**RIPR Rh5-interacting protein, Plasmodium falciparum [O97302]**

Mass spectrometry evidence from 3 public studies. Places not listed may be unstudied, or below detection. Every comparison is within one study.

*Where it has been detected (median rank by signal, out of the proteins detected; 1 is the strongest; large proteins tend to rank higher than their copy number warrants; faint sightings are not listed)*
- gametocytes — no. 2200 of 4300 (1 study)

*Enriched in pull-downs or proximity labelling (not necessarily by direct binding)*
- anti-HA immunoprecipitates from saponin-lysed Plasmodium falciparum 3D7 schizonts grown in human erythrocytes | HA-tagged CyRPA pull-down vs untagged control, no crosslinker | 520x (n=3)
- anti-HA immunoprecipitates from saponin-lysed Plasmodium falciparum 3D7 schizonts grown in human erythrocytes | HA-tagged PfRipr pull-down vs untagged control, no crosslinker | 300x (n=3)
- anti-HA pull-downs from WM382-arrested Plasmodium falciparum schizonts | Rh5 prodomain-HA pull-down vs untagged 3D7 control, no crosslinker | 7100x (n=3)